BIP2, Heat shock 70 kDa protein BIP2 in Arabidopsis thaliana

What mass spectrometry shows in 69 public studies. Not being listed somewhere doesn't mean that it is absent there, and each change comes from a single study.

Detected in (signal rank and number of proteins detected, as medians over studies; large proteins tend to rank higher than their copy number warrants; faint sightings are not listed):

• mature pollen: no. 32 of 3700 (1 study)
• cell suspension culture: no. 42 of 4800 (1 study)
• dry seed: no. 130 of 2800 (1 study)
• leaf epidermis: no. 150 of 3700 (1 study)
• root: no. 200 of 5700 (6 studies, 31 to 340)
• seed: no. 110 of 1400 (3 studies, 110 to 480)
• seedling (Arabidopsis thaliana with Actinacidiphila cocklensis): no. 160 of 2400 (1 study)
• whole plant: no. 220 of 4600 (4 studies, 43 to 2900)
• seedling (Arabidopsis thaliana with Actinacidiphila bryophytorum): no. 170 of 2400 (1 study)
• seedling: no. 220 of 3800 (18 studies, middle half 72 to 1200)
• shoot: no. 520 of 4400 (5 studies, 180 to 1600)
• rosette: no. 560 of 3100 (4 studies, 210 to 870)
• leaf trichomes: no. 320 of 940 (1 study)
• leaf epidermis (Arabidopsis thaliana with Fusarium graminearum): no. 970 of 3600 (1 study)
• leaf: no. 900 of 2600 (13 studies, middle half 180 to 1400)
• cultured cells: no. 1100 of 3500 (3 studies, 89 to 1600)

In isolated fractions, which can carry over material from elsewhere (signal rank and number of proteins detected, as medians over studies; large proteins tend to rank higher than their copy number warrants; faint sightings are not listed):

• leaf, lipid droplets: no. 8 of 140 (1 study)
• cotyledon, soluble fraction: no. 63 of 1800 (1 study)
• cell suspension culture, soluble fraction: no. 140 of 6000 (1 study)
• chloroplasts: no. 110 of 3700 (1 study)
• hypocotyl, membranes: no. 57 of 910 (1 study)
• root, plasma membrane: no. 150 of 4800 (1 study)
• hypocotyl, cytosol: no. 160 of 2900 (1 study)
• leaf, thylakoid membranes: no. 200 of 2000 (1 study)
• pollen, mitochondria: no. 160 of 880 (1 study)
• leaf nuclei, nuclear extract: no. 220 of 1600 (1 study)
• leaf apoplast, apoplastic fluid (Arabidopsis thaliana with Albugo candida): no. 280 of 2000 (1 study)
• leaf, apoplastic fluid: no. 280 of 1300 (1 study)
• leaf apoplast, apoplastic fluid: no. 340 of 1800 (1 study)
• leaf apoplast, apoplastic fluid (Arabidopsis thaliana with Albugo laibachii): no. 380 of 2000 (1 study)
• inflorescence, nuclei-enriched extract: no. 600 of 3200 (1 study)

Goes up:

• rosette leaves of Arabidopsis thaliana Col-0 plants; combined high light and chilling stress (72 h) vs control conditions, in Col-0: 2.3x (n=3)
• leaves of 28-day-old Arabidopsis thaliana plants; pNHP1 line vs wild type: 2.1x (n=3)
• leaves of 28-day-old Arabidopsis thaliana plants; pNHP2 line vs wild type: 2.1x (n=3)
• roots of Arabidopsis thaliana seedlings; G. diazotrophicus PAL5 volatiles (21 days) vs no volatiles: 7.6x (n=3)
• seedlings of Arabidopsis thaliana Col-0; 150 mM NaCl for 2 days vs untreated, in Col-0: 1.7x (n=3)
• whole Arabidopsis thaliana plants; var1-1 mutant vs wild type, under cold stress at 12 °C: 1.7x (n=3)

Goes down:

• seeds of Arabidopsis thaliana Col-0; 26 h vs 6 h after imbibition: 4.6x (n=3)

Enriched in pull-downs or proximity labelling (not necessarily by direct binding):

• pull-downs from leaves of four-week-old Arabidopsis thaliana plants 24 h after inoculation with Pseudomonas syringae pv. maculicola ES4326; M1-linked tetraubiquitin pull-down vs monoubiquitin: 2.7x (n=3)
• streptavidin pull-downs from biotin-treated 7-day-old Arabidopsis thaliana seedlings; GBPL3-TurboID-3HA pull-down vs wild-type control pull-down: 4.7x (n=2)